Title: Pseudomonas aeruginosa ansA L-asparaginase I

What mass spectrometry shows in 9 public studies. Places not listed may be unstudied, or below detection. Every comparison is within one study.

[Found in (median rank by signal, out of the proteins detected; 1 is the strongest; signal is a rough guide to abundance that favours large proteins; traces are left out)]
- cultured cells (Pseudomonas aeruginosa with Pseudomonas phage WCHPA-P1) | rank 540 of 3400 (1 study)
- cultured cells | rank 1800 of 3800 (7 studies, 880 to 3000)
- cultured cells (Pseudomonas aeruginosa with Pseudomonas phage phiKZ) | rank 1700 of 3000 (2 studies, 1600 to 1900)

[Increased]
- nutrient-replete growth vs 48 h nitrogen starvation, in Pseudomonas aeruginosa UCBPP-PA14 cells in MOPS minimal medium: 3.2x (n=4)